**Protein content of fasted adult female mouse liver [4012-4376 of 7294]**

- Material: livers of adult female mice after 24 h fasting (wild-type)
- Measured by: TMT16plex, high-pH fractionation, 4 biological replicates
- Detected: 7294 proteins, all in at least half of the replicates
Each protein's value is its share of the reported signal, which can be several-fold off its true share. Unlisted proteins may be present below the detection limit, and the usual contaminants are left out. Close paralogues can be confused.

| rank | gene name | protein name | share (ppm) |
| --- | --- | --- | --- |
| 4012 | Apol9b | Apolipoprotein L 9b | 44 |
| 4013 | Ppih | Peptidyl-prolyl cis-trans isomerase H | 44 |
| 4014 | Mtnd4 | NADH-ubiquinone oxidoreductase chain 4 | 44 |
| 4015 | Srsf11 | Serine and arginine-rich splicing factor 11 | 44 |
| 4016 | Jmjd6 | Bifunctional arginine demethylase and lysyl-hydroxylase JMJD6 | 44 |
| 4017 | Pnpla2 | Patatin-like phospholipase domain-containing protein 2 | 44 |
| 4018 | Nop16 | Nucleolar protein 16 | 44 |
| 4019 | Pus1 | Pseudouridylate synthase 1 homolog | 44 |
| 4020 | Mrpl17 | Large ribosomal subunit protein bL17m | 44 |
| 4021 | Ighg1 | Ig gamma-1 chain C region secreted form | 44 |
| 4022 | Fhit | Bis(5'-adenosyl)-triphosphatase | 44 |
| 4023 | Ighv1-15 | Immunoglobulin heavy variable 1-15 | 44 |
| 4024 | Helb | DNA helicase B | 44 |
| 4025 | Hccs | Holocytochrome c-type synthase | 44 |
| 4026 | Hook2 | Protein Hook homolog 2 | 44 |
| 4027 | Arsg | Arylsulfatase G | 44 |
| 4028 | Arhgef5 | Rho guanine nucleotide exchange factor 5 | 44 |
| 4029 | Commd6 | COMM domain-containing protein 6 | 44 |
| 4030 | Gtf2h4 | General transcription factor IIH subunit 4 | 44 |
| 4031 | Reep5 | Receptor expression-enhancing protein 5 | 44 |
| 4032 | Rida | 2-iminobutanoate/2-iminopropanoate deaminase | 44 |
| 4033 | Elmod2 | ELMO domain-containing protein 2 | 43 |
| 4034 | Ube2l6 | Ubiquitin/ISG15-conjugating enzyme E2 L6 | 43 |
| 4035 | Nmd3 | 60S ribosomal export protein NMD3 | 43 |
| 4036 | Sh3d19 | SH3 domain-containing protein 19 | 43 |
| 4037 | Rnf40 | E3 ubiquitin-protein ligase BRE1B | 43 |
| 4038 | Cnot2 | CCR4-NOT transcription complex subunit 2 | 43 |
| 4039 | Tbc1d22a | TBC1 domain family member 22A | 43 |
| 4040 | Capn7 | Calpain-7 | 43 |
| 4041 | Psat1 | Phosphoserine aminotransferase | 43 |
| 4042 | Wdr7 | WD repeat-containing protein 7 | 43 |
| 4043 | Usp33 | Ubiquitin carboxyl-terminal hydrolase 33 | 43 |
| 4044 | Rdh9 | Cis-retinol/androgen dehydrogenase type 3 | 43 |
| 4045 | IntS13 | Integrator complex subunit 13 | 43 |
| 4046 | Mtmr6 | Phosphatidylinositol-3,5-bisphosphate 3-phosphatase MTMR6 | 43 |
| 4047 | Cdc123 | Translation initiation factor eIF2 assembly protein | 43 |
| 4048 | Mapre2 | Microtubule-associated protein RP/EB family member 2 | 43 |
| 4049 | Psmb9 | Proteasome subunit beta type-9 | 43 |
| 4050 | Slc16a10 | Monocarboxylate transporter 10 | 43 |
| 4051 | Cnbp | CCHC-type zinc finger nucleic acid binding protein | 43 |
| 4052 | Erlin1 | Erlin-1 | 43 |
| 4053 | Plcg2 | 1-phosphatidylinositol 4,5-bisphosphate phosphodiesterase gamma-2 | 43 |
| 4054 | Clptm1l | Lipid scramblase CLPTM1L | 43 |
| 4055 | Cox6a1 | Cytochrome c oxidase subunit 6A1, mitochondrial | 43 |
| 4056 | Pgam5 | Serine/threonine-protein phosphatase PGAM5, mitochondrial | 43 |
| 4057 | Gatb | Glutamyl-tRNA(Gln) amidotransferase subunit B, mitochondrial | 43 |
| 4058 | Src | Proto-oncogene tyrosine-protein kinase Src | 43 |
| 4059 | Ipo11 | Importin-11 | 43 |
| 4060 | Cfdp1 | Craniofacial development protein 1 | 43 |
| 4061 | Cdk13 | Cyclin-dependent kinase 13 | 43 |
| 4062 | Ctcf | Transcriptional repressor CTCF | 43 |
| 4063 | Arhgef19 | Rho guanine nucleotide exchange factor 19 | 43 |
| 4064 | Nop9 | Nucleolar protein 9 | 43 |
| 4065 | Papola | Poly(A) polymerase alpha | 43 |
| 4066 | Hnf1a | Hepatocyte nuclear factor 1-alpha | 43 |
| 4067 | Sbno1 | Protein strawberry notch homolog 1 | 43 |
| 4068 | Nsun4 | 5-cytosine rRNA methyltransferase NSUN4 | 43 |
| 4069 | Aftph | Aftiphilin | 43 |
| 4070 | Rell1 | RELT-like protein 1 | 42 |
| 4071 | Rps29 | Small ribosomal subunit protein uS14 | 42 |
| 4072 | Ptp4a2 | Protein tyrosine phosphatase type IVA 2 | 42 |
| 4073 | Acp2 | Lysosomal acid phosphatase | 42 |
| 4074 | Dnajc21 | DnaJ homolog subfamily C member 21 | 42 |
| 4075 | Trim2 | Tripartite motif-containing protein 2 | 42 |
| 4076 | Arf4 | ADP-ribosylation factor 4 | 42 |
| 4077 | Kifbp | KIF-binding protein | 42 |
| 4078 | Scyl3 | Protein-associating with the carboxyl-terminal domain of ezrin | 42 |
| 4079 | Exosc8 | Exosome complex component RRP43 | 42 |
| 4080 | Wdr74 | WD repeat-containing protein 74 | 42 |
| 4081 | Ptbp2 | Polypyrimidine tract-binding protein 2 | 42 |
| 4082 | Pfkp | ATP-dependent 6-phosphofructokinase, platelet type | 42 |
| 4083 | Ints9 | Integrator complex subunit 9 | 42 |
| 4084 | Pcif1 | mRNA (2'-O-methyladenosine-N(6)-)-methyltransferase | 42 |
| 4085 | Arhgef11 | Rho guanine nucleotide exchange factor 11 | 42 |
| 4086 | Stx6 | Syntaxin-6 | 42 |
| 4087 | Bdh2 | Dehydrogenase/reductase SDR family member 6 | 42 |
| 4088 | Gga2 | ADP-ribosylation factor-binding protein GGA2 | 42 |
| 4089 | 1600014C10Rik | Protein C19orf12 homolog | 42 |
| 4090 | Plekho2 | Pleckstrin homology domain-containing family O member 2 | 42 |
| 4091 | Zranb2 | Zinc finger Ran-binding domain-containing protein 2 | 42 |
| 4092 | Myo7a | Unconventional myosin-VIIa | 42 |
| 4093 | Snapin | SNARE-associated protein Snapin | 42 |
| 4094 | Fnta | Protein farnesyltransferase/geranylgeranyltransferase type-1 subunit alpha | 42 |
| 4095 | Arhgap42 | Rho GTPase-activating protein 42 | 42 |
| 4096 | Mtmr9 | Myotubularin-related protein 9 | 42 |
| 4097 | Otud6b | Deubiquitinase OTUD6B | 42 |
| 4098 | Snrpd3 | Small nuclear ribonucleoprotein Sm D3 | 42 |
| 4099 | Cox19 | Cytochrome c oxidase assembly protein COX19 | 42 |
| 4100 | Selenop | Selenoprotein P | 42 |
| 4101 | Myd88 | Myeloid differentiation primary response protein MyD88 | 42 |
| 4102 | Fundc1 | FUN14 domain-containing protein 1 | 42 |
| 4103 | Tbce | Tubulin-specific chaperone E | 42 |
| 4104 | 2310061I04Rik | RIKEN cDNA 2310061I04 gene | 42 |
| 4105 | Slc25a47 | Solute carrier family 25 member 47 | 42 |
| 4106 | Ocln | Occludin | 42 |
| 4107 | Gjb2 | Gap junction beta-2 protein | 42 |
| 4108 | Elmo2 | Engulfment and cell motility protein 2 | 42 |
| 4109 | Mettl13 | eEF1A lysine and N-terminal methyltransferase | 42 |
| 4110 | P01636 | Ig kappa chain V-V region MOPC 149 | 41 |
| 4111 | Hkdc1 | Hexokinase HKDC1 | 41 |
| 4112 | Postn | Periostin | 41 |
| 4113 | Psmb10 | Proteasome subunit beta type-10 | 41 |
| 4114 | Spag7 | Sperm-associated antigen 7 | 41 |
| 4115 | C1qc | Complement C1q subcomponent subunit C | 41 |
| 4116 | Inpp5k | Inositol polyphosphate 5-phosphatase K | 41 |
| 4117 | Chmp1a | Charged multivesicular body protein 1a | 41 |
| 4118 | Arpc5l | Actin-related protein 2/3 complex subunit 5-like protein | 41 |
| 4119 | Cdk11b | Cyclin-dependent kinase 11B | 41 |
| 4120 | Bcr | Breakpoint cluster region protein | 41 |
| 4121 | Pdlim7 | PDZ and LIM domain protein 7 | 41 |
| 4122 | Igkv8-21 | Immunoglobulin kappa variable 8-21 | 41 |
| 4123 | Slc39a7 | Zinc transporter SLC39A7 | 41 |
| 4124 | Cept1 | Choline/ethanolaminephosphotransferase 1 | 41 |
| 4125 | Myo19 | Unconventional myosin-XIX | 41 |
| 4126 | Tmprss6 | Transmembrane protease serine 6 | 41 |
| 4127 | Trmt6 | tRNA (adenine(58)-N(1))-methyltransferase non-catalytic subunit TRM6 | 41 |
| 4128 | Tasor | Protein TASOR | 41 |
| 4129 | Septin6 | Septin-6 | 41 |
| 4130 | Podxl | Podocalyxin | 41 |
| 4131 | Hexim1 | Protein HEXIM1 | 41 |
| 4132 | Fam151b | Protein FAM151B | 41 |
| 4133 | Cux1 | Protein CASP | 41 |
| 4134 | Vps26c | Vacuolar protein sorting-associated protein 26C | 41 |
| 4135 | Cln8 | Protein CLN8 | 41 |
| 4136 | Arl6ip5 | PRA1 family protein 3 | 41 |
| 4137 | Wdr13 | WD repeat-containing protein 13 | 41 |
| 4138 | Rictor | Rapamycin-insensitive companion of mTOR | 41 |
| 4139 | Esam | Endothelial cell-selective adhesion molecule | 41 |
| 4140 | Clcn7 | H(+)/Cl(-) exchange transporter 7 | 41 |
| 4141 | Poglut3 | Protein O-glucosyltransferase 3 | 41 |
| 4142 | Mtatp6 | ATP synthase F(0) complex subunit a | 41 |
| 4143 | Lzic | Protein LZIC | 41 |
| 4144 | Nadk | NAD kinase | 41 |
| 4145 | Pdp2 | [Pyruvate dehydrogenase [acetyl-transferring]]-phosphatase 2, mitochondrial | 41 |
| 4146 | Cpd | Carboxypeptidase D | 41 |
| 4147 | Golga1 | Golgin subfamily A member 1 | 41 |
| 4148 | Inhbc | Inhibin beta C chain | 41 |
| 4149 | Ssr3 | Translocon-associated protein subunit gamma | 41 |
| 4150 | Ubl4a | Ubiquitin-like protein 4A | 41 |
| 4151 | Rala | Ras-related protein Ral-A | 41 |
| 4152 | Commd3 | COMM domain-containing protein 3 | 41 |
| 4153 | Epg5 | Ectopic P granules protein 5 homolog | 41 |
| 4154 | Tbc1d10a | TBC1 domain family member 10A | 41 |
| 4155 | Tdrd3 | Tudor domain-containing protein 3 | 41 |
| 4156 | Gnpda2 | Glucosamine-6-phosphate deaminase 2 | 41 |
| 4157 | Fdft1 | Squalene synthase | 41 |
| 4158 | Pum2 | Pumilio homolog 2 | 41 |
| 4159 | Slc43a1 | Large neutral amino acids transporter small subunit 3 | 41 |
| 4160 | Wdr20 | WD repeat-containing protein 20 | 41 |
| 4161 | Rreb1 | Ras-responsive element-binding protein 1 | 41 |
| 4162 | Mertk | Tyrosine-protein kinase Mer | 41 |
| 4163 | Acyp2 | Acylphosphatase-2 | 41 |
| 4164 | Sumf1 | Formylglycine-generating enzyme | 41 |
| 4165 | Las1l | Ribosomal biogenesis protein LAS1L | 41 |
| 4166 | F10 | Coagulation factor X | 41 |
| 4167 | Lamtor2 | Ragulator complex protein LAMTOR2 | 40 |
| 4168 | Errfi1 | ERBB receptor feedback inhibitor 1 | 40 |
| 4169 | Itpr3 | Inositol 1,4,5-trisphosphate-gated calcium channel ITPR3 | 40 |
| 4170 | Skap2 | Src kinase-associated phosphoprotein 2 | 40 |
| 4171 | Vrk3 | Serine/threonine-protein kinase VRK3 | 40 |
| 4172 | Bles03 | UPF0696 protein C11orf68 homolog | 40 |
| 4173 | Gfra1 | GDNF family receptor alpha-1 | 40 |
| 4174 | Ighv1-81 | Immunoglobulin heavy variable 1-81 | 40 |
| 4175 | Gtf2e1 | General transcription factor IIE subunit 1 | 40 |
| 4176 | Yipf3 | Protein YIPF3 | 40 |
| 4177 | Vps41 | Vacuolar protein sorting-associated protein 41 homolog | 40 |
| 4178 | Ythdf1 | YTH domain-containing family protein 1 | 40 |
| 4179 | Dctn3 | Dynactin subunit 3 | 40 |
| 4180 | Als2cl | ALS2 C-terminal-like protein | 40 |
| 4181 | Rbmx | RNA-binding motif protein, X chromosome | 40 |
| 4182 | Vamp8 | Vesicle-associated membrane protein 8 | 40 |
| 4183 | Dus3l | tRNA-dihydrouridine(47) synthase [NAD(P)(+)]-like | 40 |
| 4184 | Cst3 | Cystatin-C | 40 |
| 4185 | Utp6 | U3 small nucleolar RNA-associated protein 6 homolog | 40 |
| 4186 | St3gal1 | CMP-N-acetylneuraminate-beta-galactosamide-alpha-2,3-sialyltransferase 1 | 40 |
| 4187 | Mrpl27 | Large ribosomal subunit protein bL27m | 40 |
| 4188 | Crlf3 | Cytokine receptor-like factor 3 | 40 |
| 4189 | Rap2c | Ras-related protein Rap-2c | 40 |
| 4190 | Pmvk | Phosphomevalonate kinase | 40 |
| 4191 | Tbc1d2b | TBC1 domain family member 2B | 40 |
| 4192 | Prpf39 | Pre-mRNA-processing factor 39 | 40 |
| 4193 | Lsp1 | Lymphocyte-specific protein 1 | 40 |
| 4194 | Ilrun | Protein ILRUN | 40 |
| 4195 | Ccdc90b | Coiled-coil domain-containing protein 90B, mitochondrial | 40 |
| 4196 | Get4 | Golgi to ER traffic protein 4 homolog | 40 |
| 4197 | Heatr5a | HEAT repeat-containing protein 5A | 40 |
| 4198 | Akap10 | A-kinase anchor protein 10, mitochondrial | 40 |
| 4199 | Ehbp1l1 | EH domain-binding protein 1-like protein 1 | 40 |
| 4200 | Ppp4r1 | Serine/threonine-protein phosphatase 4 regulatory subunit 1 | 40 |
| 4201 | Lrrc57 | Leucine-rich repeat-containing protein 57 | 40 |
| 4202 | Nudcd2 | NudC domain-containing protein 2 | 40 |
| 4203 | Tmem209 | Transmembrane protein 209 | 40 |
| 4204 | Oma1 | Metalloendopeptidase OMA1, mitochondrial | 40 |
| 4205 | Rabl6 | Rab-like protein 6 | 40 |
| 4206 | Syvn1 | E3 ubiquitin-protein ligase synoviolin | 40 |
| 4207 | Rac2 | Ras-related C3 botulinum toxin substrate 2 | 40 |
| 4208 | Dnase2 | Deoxyribonuclease-2-alpha | 40 |
| 4209 | Atp6v0a2 | V-type proton ATPase 116 kDa subunit a 2 | 40 |
| 4210 | Tes | Testin | 40 |
| 4211 | Tprg1l | Tumor protein p63-regulated gene 1-like protein | 40 |
| 4212 | Sowahc | Ankyrin repeat domain-containing protein SOWAHC | 40 |
| 4213 | Btf3l4 | Transcription factor BTF3 homolog 4 | 40 |
| 4214 | Elmo1 | Engulfment and cell motility protein 1 | 40 |
| 4215 | Tsr1 | Pre-rRNA-processing protein TSR1 homolog | 40 |
| 4216 | Prkd2 | Serine/threonine-protein kinase D2 | 40 |
| 4217 | Timm8b | Mitochondrial import inner membrane translocase subunit Tim8 B | 40 |
| 4218 | Atad2b | ATPase family, AAA domain containing 2B | 40 |
| 4219 | Emg1 | Ribosomal RNA small subunit methyltransferase NEP1 | 40 |
| 4220 | Nol11 | Nucleolar protein 11 | 40 |
| 4221 | Amdhd2 | N-acetylglucosamine-6-phosphate deacetylase | 40 |
| 4222 | Tor1b | Torsin-1B | 40 |
| 4223 | Aif1 | Allograft inflammatory factor 1 | 40 |
| 4224 | Mbd2 | Methyl-CpG-binding domain protein 2 | 40 |
| 4225 | Tmco1 | Calcium load-activated calcium channel | 40 |
| 4226 | Gosr2 | Golgi SNAP receptor complex member 2 | 39 |
| 4227 | Epm2a | Laforin | 39 |
| 4228 | Acnat2 | Acyl-coenzyme A amino acid N-acyltransferase 2 | 39 |
| 4229 | Prorp | Mitochondrial ribonuclease P catalytic subunit | 39 |
| 4230 | Ftsj3 | pre-rRNA 2'-O-ribose RNA methyltransferase FTSJ3 | 39 |
| 4231 | Selenos | Selenoprotein S | 39 |
| 4232 | Fkbp9 | Peptidyl-prolyl cis-trans isomerase FKBP9 | 39 |
| 4233 | Insig2 | Insulin-induced gene 2 protein | 39 |
| 4234 | Chchd6 | MICOS complex subunit Mic25 | 39 |
| 4235 | Tyk2 | Non-receptor tyrosine-protein kinase TYK2 | 39 |
| 4236 | Pfdn4 | Prefoldin subunit 4 | 39 |
| 4237 | Cnrip1 | CB1 cannabinoid receptor-interacting protein 1 | 39 |
| 4238 | Fig4 | Polyphosphoinositide phosphatase | 39 |
| 4239 | Mad1l1 | Mitotic spindle assembly checkpoint protein MAD1 | 39 |
| 4240 | Tnpo2 | Transportin-2 | 39 |
| 4241 | D17h6s53e | Uncharacterized protein C6orf47 homolog | 39 |
| 4242 | Tnrc6b | Trinucleotide repeat-containing gene 6B protein | 39 |
| 4243 | Aga | N(4)-(beta-N-acetylglucosaminyl)-L-asparaginase | 39 |
| 4244 | Dph5 | Diphthine methyl ester synthase | 39 |
| 4245 | Wdr24 | GATOR2 complex protein WDR24 | 39 |
| 4246 | Cybc1 | Cytochrome b-245 chaperone 1 | 39 |
| 4247 | Frmd8 | FERM domain-containing protein 8 | 39 |
| 4248 | Dmxl2 | DmX-like protein 2 | 39 |
| 4249 | P4ha1 | Prolyl 4-hydroxylase subunit alpha-1 | 39 |
| 4250 | Dnajc16 | DnaJ homolog subfamily C member 16 | 39 |
| 4251 | Lyst | Lysosomal-trafficking regulator | 39 |
| 4252 | Stx18 | Syntaxin-18 | 39 |
| 4253 | Arhgap45 | Rho GTPase-activating protein 45 | 39 |
| 4254 | Xpo4 | Exportin-4 | 39 |
| 4255 | Ap3s1 | AP-3 complex subunit sigma-1 | 39 |
| 4256 | S100a11 | Protein S100-A11 | 39 |
| 4257 | Ggt6 | Glutathione hydrolase 6 | 39 |
| 4258 | Pgm2l1 | Glucose 1,6-bisphosphate synthase | 39 |
| 4259 | Ighv4-1 | Ig heavy chain V region T601 | 39 |
| 4260 | Plpp3 | Phospholipid phosphatase 3 | 39 |
| 4261 | S100a13 | Protein S100-A13 | 39 |
| 4262 | Tubg1/Tubg2 | Tubulin gamma-1 chain | 39 |
| 4263 | Rgl3 | Ral guanine nucleotide dissociation stimulator-like 3 | 39 |
| 4264 | Sdhaf2 | Succinate dehydrogenase assembly factor 2, mitochondrial | 39 |
| 4265 | Arhgef18 | Rho guanine nucleotide exchange factor 18 | 39 |
| 4266 | Igfbp2 | Insulin-like growth factor-binding protein 2 | 39 |
| 4267 | Arl5a | ADP-ribosylation factor-like protein 5A | 39 |
| 4268 | Mad2l1 | Mitotic spindle assembly checkpoint protein MAD2A | 39 |
| 4269 | Strip1 | Striatin-interacting protein 1 | 39 |
| 4270 | Foxk1 | Forkhead box protein K1 | 39 |
| 4271 | Pyroxd2 | Pyridine nucleotide-disulfide oxidoreductase domain-containing protein 2 | 39 |
| 4272 | Bnip3l | BCL2/adenovirus E1B 19 kDa protein-interacting protein 3-like | 39 |
| 4273 | Parp10 | Protein mono-ADP-ribosyltransferase PARP10 | 38 |
| 4274 | Smarce1 | SWI/SNF-related matrix-associated actin-dependent regulator of chromatin subfamily E member 1 | 38 |
| 4275 | Arhgap21 | Rho GTPase-activating protein 21 | 38 |
| 4276 | Cldn3 | Claudin-3 | 38 |
| 4277 | P01670 | Ig kappa chain V-III region PC 6684 | 38 |
| 4278 | Ddx51 | ATP-dependent RNA helicase DDX51 | 38 |
| 4279 | Fabp7 | Fatty acid-binding protein, brain | 38 |
| 4280 | Pom121 | Nuclear envelope pore membrane protein POM 121 | 38 |
| 4281 | Alox12 | Polyunsaturated fatty acid lipoxygenase ALOX12 | 38 |
| 4282 | Rps6ka1 | Ribosomal protein S6 kinase alpha-1 | 38 |
| 4283 | Ints12 | Integrator complex subunit 12 | 38 |
| 4284 | Anapc2 | Anaphase-promoting complex subunit 2 | 38 |
| 4285 | Urgcp | Up-regulator of cell proliferation | 38 |
| 4286 | Arl2 | ADP-ribosylation factor-like protein 2 | 38 |
| 4287 | Fbln5 | Fibulin-5 | 38 |
| 4288 | Saa4 | Serum amyloid A-4 protein | 38 |
| 4289 | Drap1 | Dr1-associated corepressor | 38 |
| 4290 | Q9CRC3 | UPF0235 protein C15orf40 homolog | 38 |
| 4291 | Smarcb1 | SWI/SNF-related matrix-associated actin-dependent regulator of chromatin subfamily B member 1 | 38 |
| 4292 | Sc5d | Lathosterol oxidase | 38 |
| 4293 | Ints8 | Integrator complex subunit 8 | 38 |
| 4294 | Zfp36l1 | mRNA decay activator protein ZFP36L1 | 38 |
| 4295 | Uck1 | Uridine-cytidine kinase 1 | 38 |
| 4296 | Lamtor3 | Ragulator complex protein LAMTOR3 | 38 |
| 4297 | Chd8 | Chromodomain-helicase-DNA-binding protein 8 | 38 |
| 4298 | Phf5a | PHD finger-like domain-containing protein 5A | 38 |
| 4299 | Kalrn | Kalirin | 38 |
| 4300 | Kif21b | Kinesin-like protein KIF21B | 38 |
| 4301 | Serpina10 | Protein Z-dependent protease inhibitor | 38 |
| 4302 | Dmac2l | ATP synthase subunit s, mitochondrial | 38 |
| 4303 | Mndal | Myeloid cell nuclear differentiation antigen-like protein | 38 |
| 4304 | Stard7 | StAR-related lipid transfer protein 7, mitochondrial | 38 |
| 4305 | Tm6sf2 | Transmembrane 6 superfamily member 2 | 38 |
| 4306 | Gemin5 | Gem-associated protein 5 | 38 |
| 4307 | Ash2l | Set1/Ash2 histone methyltransferase complex subunit ASH2 | 38 |
| 4308 | Heatr3 | HEAT repeat-containing protein 3 | 38 |
| 4309 | Lgals3 | Galectin-3 | 38 |
| 4310 | Larp1b | La ribonucleoprotein 1B | 38 |
| 4311 | Urad | 2-oxo-4-hydroxy-4-carboxy-5-ureidoimidazoline decarboxylase | 38 |
| 4312 | Ints6 | Integrator complex subunit 6 | 38 |
| 4313 | Serpinb8 | Serpin B8 | 38 |
| 4314 | Slc17a3 |  | 38 |
| 4315 | Cd300lg | CMRF35-like molecule 9 | 38 |
| 4316 | Adnp | Activity-dependent neuroprotector homeobox protein | 38 |
| 4317 | Mkln1 | Muskelin | 38 |
| 4318 | Eef2k | Eukaryotic elongation factor 2 kinase | 38 |
| 4319 | Tcn2 | Transcobalamin-2 | 38 |
| 4320 | Proc | Vitamin K-dependent protein C | 38 |
| 4321 | Trappc13 | Trafficking protein particle complex subunit 13 | 38 |
| 4322 | Pip5k1c | Phosphatidylinositol 4-phosphate 5-kinase type-1 gamma | 37 |
| 4323 | Lyve1 | Lymphatic vessel endothelial hyaluronic acid receptor 1 | 37 |
| 4324 | Cox5a | Cytochrome c oxidase subunit 5A, mitochondrial | 37 |
| 4325 | Coq10b | Coenzyme Q-binding protein COQ10 homolog B, mitochondrial | 37 |
| 4326 | Cbx1 | Chromobox protein homolog 1 | 37 |
| 4327 | Casp9 | Caspase-9 | 37 |
| 4328 | Kctd10 | BTB/POZ domain-containing adapter for CUL3-mediated RhoA degradation protein 3 | 37 |
| 4329 | Vasp | Vasodilator-stimulated phosphoprotein | 37 |
| 4330 | Pde3b | cGMP-inhibited 3',5'-cyclic phosphodiesterase 3B | 37 |
| 4331 | Itgb5 | Integrin beta-5 | 37 |
| 4332 | Rabif | Guanine nucleotide exchange factor MSS4 | 37 |
| 4333 | Mrps14 | Small ribosomal subunit protein uS14m | 37 |
| 4334 | Slc9a6 | Sodium/hydrogen exchanger 6 | 37 |
| 4335 | Fitm2 | Acyl-coenzyme A diphosphatase FITM2 | 37 |
| 4336 | Celf2 | CUGBP Elav-like family member 2 | 37 |
| 4337 | Dip2b | Disco-interacting protein 2 homolog B | 37 |
| 4338 | Rpl7l1 | Large ribosomal subunit protein uL30-like 1 | 37 |
| 4339 | Dock5 | Dedicator of cytokinesis protein 5 | 37 |
| 4340 | Tmem120a | Transmembrane protein 120A | 37 |
| 4341 | Ensa | Alpha-endosulfine | 37 |
| 4342 | Ogfod3 | 2-oxoglutarate and iron-dependent oxygenase domain-containing protein 3 | 37 |
| 4343 | Igkv6-14 | Immunoglobulin kappa variable 6-14 | 37 |
| 4344 | Cggbp1 | CGG triplet repeat-binding protein 1 | 37 |
| 4345 | Met | Hepatocyte growth factor receptor | 37 |
| 4346 | Pak1ip1 | p21-activated protein kinase-interacting protein 1 | 37 |
| 4347 | Casp1 | Caspase-1 | 37 |
| 4348 | Rras | Ras-related protein R-Ras | 37 |
| 4349 | Ppbp | Chemokine subfamily B Cys-X-Cys | 37 |
| 4350 | Ercc2 | General transcription and DNA repair factor IIH helicase subunit XPD | 37 |
| 4351 | Yipf4 | Protein YIPF4 | 37 |
| 4352 | Lrg1 | Leucine-rich HEV glycoprotein | 37 |
| 4353 | C6 | Complement component C6 | 37 |
| 4354 | Hdac10 | Polyamine deacetylase HDAC10 | 37 |
| 4355 | Cebpz | CCAAT/enhancer-binding protein zeta | 37 |
| 4356 | Bad | Bcl2-associated agonist of cell death | 37 |
| 4357 | Sco2 | Protein SCO2 homolog, mitochondrial | 37 |
| 4358 | Rbm42 | RNA-binding protein 42 | 37 |
| 4359 | Ntpcr | Cancer-related nucleoside-triphosphatase homolog | 37 |
| 4360 | Nf1 | Neurofibromin | 37 |
| 4361 | Steep1 | STING ER exit protein | 37 |
| 4362 | Smad4 | Mothers against decapentaplegic homolog 4 | 37 |
| 4363 | Exoc3l2 | Exocyst complex component 3-like 2 | 37 |
| 4364 | Folr2 | Folate receptor beta | 37 |
| 4365 | Sh3glb1 | Endophilin-B1 | 37 |
| 4366 | Mrps17 | Small ribosomal subunit protein uS17m | 37 |
| 4367 | Wdr3 | WD repeat-containing protein 3 | 37 |
| 4368 | Bri3bp | BRI3-binding protein | 37 |
| 4369 | Maged1 | Melanoma-associated antigen D1 | 37 |
| 4370 | Phactr4 | Phosphatase and actin regulator 4 | 37 |
| 4371 | Slc22a5 | Organic cation/carnitine transporter 2 | 37 |
| 4372 | Srd5a3 | Polyprenal reductase | 37 |
| 4373 | Nudt3 | Diphosphoinositol polyphosphate phosphohydrolase 1 | 36 |
| 4374 | Hlcs | Biotin--protein ligase | 36 |
| 4375 | Trmt2a | tRNA (uracil-5-)-methyltransferase homolog A | 36 |
| 4376 | Ptp4a1 | Protein tyrosine phosphatase type IVA 1 | 36 |